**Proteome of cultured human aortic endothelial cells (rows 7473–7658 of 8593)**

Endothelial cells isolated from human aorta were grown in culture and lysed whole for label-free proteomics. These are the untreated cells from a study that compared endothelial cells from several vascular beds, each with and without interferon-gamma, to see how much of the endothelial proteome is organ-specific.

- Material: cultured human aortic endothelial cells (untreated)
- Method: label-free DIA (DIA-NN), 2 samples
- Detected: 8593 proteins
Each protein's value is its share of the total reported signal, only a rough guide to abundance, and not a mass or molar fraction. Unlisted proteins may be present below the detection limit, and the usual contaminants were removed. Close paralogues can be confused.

| Rank | Gene | Name | Share (ppm) | Detected in |
| --- | --- | --- | --- | --- |
| 7473 | FRMD4B | FERM domain-containing protein 4B | 2.6 | 2/2 |
| 7474 | OBSL1 | Obscurin-like protein 1 | 2.6 | 2/2 |
| 7475 | NTAQ1 | Protein N-terminal glutamine amidohydrolase | 2.6 | 2/2 |
| 7476 | POLE | DNA polymerase epsilon catalytic subunit A | 2.6 | 2/2 |
| 7477 | CDK5RAP2 | CDK5 regulatory subunit-associated protein 2 | 2.6 | 2/2 |
| 7478 | CLSTN3 | Calsyntenin-3 | 2.6 | 2/2 |
| 7479 | CLASRP | CLK4-associating serine/arginine rich protein | 2.6 | 2/2 |
| 7480 | ERRFI1 | ERBB receptor feedback inhibitor 1 | 2.6 | 2/2 |
| 7481 | CCSER2 | Serine-rich coiled-coil domain-containing protein 2 | 2.6 | 2/2 |
| 7482 | GTF2H2C | General transcription factor IIH subunit 2-like protein | 2.6 | 2/2 |
| 7483 | MAGI3 | Membrane-associated guanylate kinase, WW and PDZ domain-containing protein 3 | 2.6 | 2/2 |
| 7484 | BRF1 | Transcription factor IIIB 90 kDa subunit | 2.6 | 2/2 |
| 7485 | INHBA | Inhibin beta A chain | 2.6 | 2/2 |
| 7486 | BAZ2B | Bromodomain adjacent to zinc finger domain protein 2B | 2.6 | 2/2 |
| 7487 | CHST7 | Carbohydrate sulfotransferase 7 | 2.6 | 2/2 |
| 7488 | ANTXR1 | Anthrax toxin receptor 1 | 2.6 | 2/2 |
| 7489 | TRAF3 | TNF receptor-associated factor 3 | 2.6 | 2/2 |
| 7490 | TMEM163 | Transmembrane protein 163 | 2.6 | 2/2 |
| 7491 | GPRC5B | G-protein coupled receptor family C group 5 member B | 2.6 | 2/2 |
| 7492 | IL1RL1 | Interleukin-1 receptor-like 1 | 2.6 | 2/2 |
| 7493 | SSBP4 | Single-stranded DNA-binding protein 4 | 2.6 | 2/2 |
| 7494 | FBRSL1 | Fibrosin-1-like protein | 2.6 | 2/2 |
| 7495 | MEX3B | RNA-binding protein MEX3B | 2.6 | 2/2 |
| 7496 | DACH1 | Dachshund homolog 1 | 2.6 | 1/2 |
| 7497 | NUP210 | Nuclear pore membrane glycoprotein 210 | 2.6 | 2/2 |
| 7498 | XPR1 | Solute carrier family 53 member 1 | 2.6 | 2/2 |
| 7499 | VPS54 | Vacuolar protein sorting-associated protein 54 | 2.6 | 2/2 |
| 7500 | ATRIP | ATR-interacting protein | 2.6 | 2/2 |
| 7501 | KANSL1 | KAT8 regulatory NSL complex subunit 1 | 2.6 | 2/2 |
| 7502 | CHD6 | Chromodomain-helicase-DNA-binding protein 6 | 2.6 | 2/2 |
| 7503 | NEDD9 | Enhancer of filamentation 1 | 2.6 | 2/2 |
| 7504 | NDUFAF6 | NADH dehydrogenase (ubiquinone) complex I, assembly factor 6 | 2.6 | 2/2 |
| 7505 | PPM1H | Protein phosphatase 1H | 2.6 | 1/2 |
| 7506 | RAB11FIP1 | Rab11 family-interacting protein 1 | 2.6 | 2/2 |
| 7507 | UNC13D | Protein unc-13 homolog D | 2.6 | 2/2 |
| 7508 | WRAP73 | WD repeat-containing protein WRAP73 | 2.6 | 2/2 |
| 7509 | DNAJA4 | DnaJ homolog subfamily A member 4 | 2.6 | 1/2 |
| 7510 | C1QTNF3 | Complement C1q tumor necrosis factor-related protein 3 | 2.6 | 1/2 |
| 7511 | ZDHHC4 | Palmitoyltransferase ZDHHC4 | 2.6 | 2/2 |
| 7512 | SNX21 | Sorting nexin-21 | 2.6 | 2/2 |
| 7513 | LDB1 | LIM domain-binding protein 1 | 2.6 | 2/2 |
| 7514 | RENBP | N-acylglucosamine 2-epimerase | 2.6 | 2/2 |
| 7515 | PRICKLE1 | Prickle-like protein 1 | 2.6 | 2/2 |
| 7516 | DPH7 | Diphthine methyltransferase | 2.6 | 2/2 |
| 7517 | ATG2A | Autophagy-related protein 2 homolog A | 2.6 | 2/2 |
| 7518 | PEX10 | Peroxisome biogenesis factor 10 | 2.6 | 2/2 |
| 7519 | TAF3 | Transcription initiation factor TFIID subunit 3 | 2.6 | 2/2 |
| 7520 | NSRP1 | Nuclear speckle splicing regulatory protein 1 | 2.6 | 2/2 |
| 7521 | PAFAH2 | Platelet-activating factor acetylhydrolase 2, cytoplasmic | 2.5 | 2/2 |
| 7522 | PROS1 | Vitamin K-dependent protein S | 2.5 | 1/2 |
| 7523 | TEPSIN | AP-4 complex accessory subunit Tepsin | 2.5 | 2/2 |
| 7524 | METTL8 | tRNA N(3)-cytidine methyltransferase METTL8, mitochondrial | 2.5 | 2/2 |
| 7525 | DNAJB5 | DnaJ homolog subfamily B member 5 | 2.5 | 2/2 |
| 7526 | RAD54L2 | Helicase ARIP4 | 2.5 | 2/2 |
| 7527 | CUL9 | Cullin-9 | 2.5 | 2/2 |
| 7528 | TUBA8 | Tubulin alpha-8 chain | 2.5 | 2/2 |
| 7529 | MAP3K6 | Mitogen-activated protein kinase kinase kinase 6 | 2.5 | 2/2 |
| 7530 | TUSC1 | Tumor suppressor candidate gene 1 protein | 2.5 | 2/2 |
| 7531 | NYNRIN | Protein NYNRIN | 2.5 | 2/2 |
| 7532 | DKK2 | Dickkopf-related protein 2 | 2.5 | 1/2 |
| 7533 | TPGS1 | Tubulin polyglutamylase complex subunit 1 | 2.5 | 2/2 |
| 7534 | SP2 | Transcription factor Sp2 | 2.5 | 2/2 |
| 7535 | ORAI1 | Calcium release-activated calcium channel protein 1 | 2.5 | 2/2 |
| 7536 | EXD3 | Exonuclease mut-7 homolog | 2.5 | 2/2 |
| 7537 | MAST3 | Microtubule-associated serine/threonine-protein kinase 3 | 2.5 | 2/2 |
| 7538 | EEF1AKMT2 | EEF1A lysine methyltransferase 2 | 2.5 | 2/2 |
| 7539 | NUDT22 | Uridine diphosphate glucose pyrophosphatase NUDT22 | 2.5 | 2/2 |
| 7540 | PTOV1 | Prostate tumor-overexpressed gene 1 protein | 2.5 | 2/2 |
| 7541 | DENND1A | DENN domain-containing protein 1A | 2.5 | 2/2 |
| 7542 | MARCHF6 | E3 ubiquitin-protein ligase MARCHF6 | 2.5 | 2/2 |
| 7543 | RGCC | Regulator of cell cycle RGCC | 2.5 | 2/2 |
| 7544 | FAM193A | Protein FAM193A | 2.5 | 2/2 |
| 7545 | SFT2D2 | Vesicle transport protein SFT2B | 2.5 | 2/2 |
| 7546 | TYMP | Thymidine phosphorylase | 2.5 | 2/2 |
| 7547 | PANX1 | Pannexin-1 | 2.5 | 2/2 |
| 7548 | CYTH3 | Cytohesin-3 | 2.5 | 2/2 |
| 7549 | CDPF1 | Cysteine-rich DPF motif domain-containing protein 1 | 2.5 | 2/2 |
| 7550 | ZWINT | Outer kinetochore KNL1 complex subunit ZWINT | 2.5 | 2/2 |
| 7551 | ACAD10 | Acyl-CoA dehydrogenase family member 10 | 2.5 | 2/2 |
| 7552 | TNFRSF10A | Tumor necrosis factor receptor superfamily member 10A | 2.5 | 2/2 |
| 7553 | KCTD3 | BTB/POZ domain-containing protein KCTD3 | 2.5 | 2/2 |
| 7554 | COL4A5 | Collagen alpha-5(IV) chain | 2.5 | 2/2 |
| 7555 | FHIT | Bis(5'-adenosyl)-triphosphatase | 2.5 | 2/2 |
| 7556 | GSTCD | Glutathione S-transferase C-terminal domain-containing protein | 2.5 | 2/2 |
| 7557 | VLDLR | Very low-density lipoprotein receptor | 2.5 | 2/2 |
| 7558 | TNC | Tenascin | 2.5 | 2/2 |
| 7559 | IRF1 | Interferon regulatory factor 1 | 2.5 | 1/2 |
| 7560 | MALT1 | Mucosa-associated lymphoid tissue lymphoma translocation protein 1 | 2.5 | 2/2 |
| 7561 | DNAAF9 | Dynein axonemal assembly factor 9 | 2.5 | 2/2 |
| 7562 | LRIG3 | Leucine-rich repeats and immunoglobulin-like domains protein 3 | 2.4 | 2/2 |
| 7563 | DNAJC15 | DnaJ homolog subfamily C member 15 | 2.4 | 2/2 |
| 7564 | BBS1 | BBSome complex member BBS1 | 2.4 | 2/2 |
| 7565 | FOXJ2 | Forkhead box protein J2 | 2.4 | 2/2 |
| 7566 | HBP1 | HMG box-containing protein 1 | 2.4 | 2/2 |
| 7567 | CXCL12 | Stromal cell-derived factor 1 | 2.4 | 1/2 |
| 7568 | SUDS3 | Sin3 histone deacetylase corepressor complex component SDS3 | 2.4 | 2/2 |
| 7569 | FIGNL1 | Fidgetin-like protein 1 | 2.4 | 2/2 |
| 7570 | PWWP2A | PWWP domain-containing protein 2A | 2.4 | 2/2 |
| 7571 | ULBP3 | UL16-binding protein 3 | 2.4 | 2/2 |
| 7572 | TNFAIP8 | Tumor necrosis factor alpha-induced protein 8 | 2.4 | 2/2 |
| 7573 | LGALS3BP | Galectin-3-binding protein | 2.4 | 1/2 |
| 7574 | THAP12 | 52 kDa repressor of the inhibitor of the protein kinase | 2.4 | 2/2 |
| 7575 | SLC4A10 | Sodium-driven chloride bicarbonate exchanger | 2.4 | 1/2 |
| 7576 | PRR15 | Proline-rich protein 15 | 2.4 | 1/2 |
| 7577 | RND3 | Rho-related GTP-binding protein RhoE | 2.4 | 2/2 |
| 7578 | CKLF | Chemokine-like factor | 2.4 | 2/2 |
| 7579 | DGKE | Diacylglycerol kinase epsilon | 2.4 | 2/2 |
| 7580 | HES1 | Transcription factor HES-1 | 2.4 | 2/2 |
| 7581 | GNPTG | N-acetylglucosamine-1-phosphotransferase subunit gamma | 2.4 | 2/2 |
| 7582 | SCAP | Sterol regulatory element-binding protein cleavage-activating protein | 2.4 | 2/2 |
| 7583 | ANGPT1 | Angiopoietin-1 | 2.4 | 2/2 |
| 7584 | ABITRAM | Protein Abitram | 2.4 | 2/2 |
| 7585 | CCNL2 | Cyclin-L2 | 2.4 | 2/2 |
| 7586 | BCL9 | B-cell CLL/lymphoma 9 protein | 2.4 | 2/2 |
| 7587 | FAM83D | Protein FAM83D | 2.4 | 2/2 |
| 7588 | TACSTD2 | Tumor-associated calcium signal transducer 2 | 2.4 | 1/2 |
| 7589 | SMYD2 | N-lysine methyltransferase SMYD2 | 2.4 | 2/2 |
| 7590 | ZFAND5 | AN1-type zinc finger protein 5 | 2.4 | 2/2 |
| 7591 | NATD1 | Protein NATD1 | 2.4 | 2/2 |
| 7592 | RNF10 | E3 ubiquitin-protein ligase RNF10 | 2.4 | 2/2 |
| 7593 | ZBTB40 | Zinc finger and BTB domain-containing protein 40 | 2.4 | 2/2 |
| 7594 | CYB5R2 | NADH-cytochrome b5 reductase 2 | 2.4 | 1/2 |
| 7595 | HLA-DMB | HLA class II histocompatibility antigen, DM beta chain | 2.4 | 1/2 |
| 7596 | UNKL | Putative E3 ubiquitin-protein ligase UNKL | 2.4 | 2/2 |
| 7597 | LENG9 | Leukocyte receptor cluster member 9 | 2.4 | 2/2 |
| 7598 | NR2C1 | Nuclear receptor subfamily 2 group C member 1 | 2.4 | 2/2 |
| 7599 | TNIP2 | TNFAIP3-interacting protein 2 | 2.4 | 2/2 |
| 7600 | TCEA2 | Transcription elongation factor A protein 2 | 2.4 | 2/2 |
| 7601 | ZNF770 | Zinc finger protein 770 | 2.4 | 2/2 |
| 7602 | MTO1 | 5-taurinomethyluridine-[tRNA] synthase subunit MTO1, mitochondrial | 2.4 | 2/2 |
| 7603 | PAGR1 | PAXIP1-associated glutamate-rich protein 1 | 2.4 | 2/2 |
| 7604 | NUDT12 | NAD-capped RNA hydrolase NUDT12 | 2.4 | 2/2 |
| 7605 | WDR83 | WD repeat domain-containing protein 83 | 2.4 | 2/2 |
| 7606 | SETD1B | Histone-lysine N-methyltransferase SETD1B | 2.4 | 2/2 |
| 7607 | CDR2 | Cerebellar degeneration-related protein 2 | 2.3 | 2/2 |
| 7608 | SPATA2L | Spermatogenesis-associated protein 2-like protein | 2.3 | 2/2 |
| 7609 | PEX12 | Peroxisome assembly protein 12 | 2.3 | 2/2 |
| 7610 | SKA3 | Spindle and kinetochore-associated protein 3 | 2.3 | 2/2 |
| 7611 | LY96 | Lymphocyte antigen 96 | 2.3 | 2/2 |
| 7612 | SLC66A2 | Solute carrier family 66 member 2 | 2.3 | 2/2 |
| 7613 | STARD4 | StAR-related lipid transfer protein 4 | 2.3 | 2/2 |
| 7614 | ABRAXAS1 | BRCA1-A complex subunit Abraxas 1 | 2.3 | 2/2 |
| 7615 | MTURN | Maturin | 2.3 | 2/2 |
| 7616 | CISD3 | CDGSH iron-sulfur domain-containing protein 3, mitochondrial | 2.3 | 2/2 |
| 7617 | SCAI | Protein SCAI | 2.3 | 2/2 |
| 7618 | SAT2 | Thialysine N-epsilon-acetyltransferase | 2.3 | 2/2 |
| 7619 | CFAP410 | Cilia- and flagella-associated protein 410 | 2.3 | 2/2 |
| 7620 | IFT88 | Intraflagellar transport protein 88 homolog | 2.3 | 2/2 |
| 7621 | SNTB1 | Beta-1-syntrophin | 2.3 | 2/2 |
| 7622 | NUAK1 | NUAK family SNF1-like kinase 1 | 2.3 | 2/2 |
| 7623 | IDNK | Probable gluconokinase | 2.3 | 2/2 |
| 7624 | PUSL1 | tRNA pseudouridine synthase-like 1 | 2.3 | 2/2 |
| 7625 | ZNF787 | Zinc finger protein 787 | 2.3 | 2/2 |
| 7626 | CLIC3 | Chloride intracellular channel protein 3 | 2.3 | 1/2 |
| 7627 | RXRA/RXRB | Retinoic acid receptor RXR-alpha | 2.3 | 2/2 |
| 7628 | SLC39A3 | Zinc transporter ZIP3 | 2.3 | 2/2 |
| 7629 | CRACD | Capping protein-inhibiting regulator of actin dynamics | 2.3 | 2/2 |
| 7630 | TMCC1 | Transmembrane and coiled-coil domains protein 1 | 2.3 | 2/2 |
| 7631 | MEX3A | RNA-binding protein MEX3A | 2.3 | 2/2 |
| 7632 | SIRT1 | NAD-dependent protein deacetylase sirtuin-1 | 2.3 | 2/2 |
| 7633 | LYRM1 | LYR motif-containing protein 1 | 2.3 | 2/2 |
| 7634 | ENTR1 | Endosome-associated-trafficking regulator 1 | 2.3 | 2/2 |
| 7635 | ADCY4 | Adenylate cyclase type 4 | 2.3 | 2/2 |
| 7636 | KLHL3 | Kelch-like protein 3 | 2.3 | 2/2 |
| 7637 | ZCCHC24 | Zinc finger CCHC domain-containing protein 24 | 2.3 | 2/2 |
| 7638 | DLL4 | Delta-like protein 4 | 2.3 | 2/2 |
| 7639 | LRP5 | Low-density lipoprotein receptor-related protein 5 | 2.3 | 2/2 |
| 7640 | TAPT1 | Transmembrane anterior posterior transformation protein 1 homolog | 2.3 | 2/2 |
| 7641 | DNAJC25 | DnaJ homolog subfamily C member 25 | 2.3 | 2/2 |
| 7642 | KAT14 | Cysteine-rich protein 2-binding protein | 2.3 | 2/2 |
| 7643 | PPP1R3E | Protein phosphatase 1 regulatory subunit 3E | 2.3 | 2/2 |
| 7644 | PSD3 | PH and SEC7 domain-containing protein 3 | 2.3 | 2/2 |
| 7645 | DNAJB9 | DnaJ homolog subfamily B member 9 | 2.3 | 2/2 |
| 7646 | PRKX | cAMP-dependent protein kinase catalytic subunit PRKX | 2.3 | 2/2 |
| 7647 | ANKRD49 | Ankyrin repeat domain-containing protein 49 | 2.3 | 2/2 |
| 7648 | HERPUD2 | Homocysteine-responsive endoplasmic reticulum-resident ubiquitin-like domain member 2 protein | 2.3 | 2/2 |
| 7649 | OTUD5 | OTU domain-containing protein 5 | 2.3 | 2/2 |
| 7650 | CDA | Cytidine deaminase | 2.3 | 1/2 |
| 7651 | RELB | Transcription factor RelB | 2.3 | 2/2 |
| 7652 | CEP120 | Centrosomal protein of 120 kDa | 2.3 | 2/2 |
| 7653 | VAT1L | Synaptic vesicle membrane protein VAT-1 homolog-like | 2.3 | 2/2 |
| 7654 | DGAT1 | Diacylglycerol O-acyltransferase 1 | 2.3 | 2/2 |
| 7655 | COQ7 | NADPH-dependent 3-demethoxyubiquinone 3-hydroxylase, mitochondrial | 2.3 | 2/2 |
| 7656 | NUSAP1 | Nucleolar and spindle-associated protein 1 | 2.3 | 2/2 |
| 7657 | WWP1 | NEDD4-like E3 ubiquitin-protein ligase WWP1 | 2.3 | 2/2 |
| 7658 | NAF1 | H/ACA ribonucleoprotein complex non-core subunit NAF1 | 2.3 | 2/2 |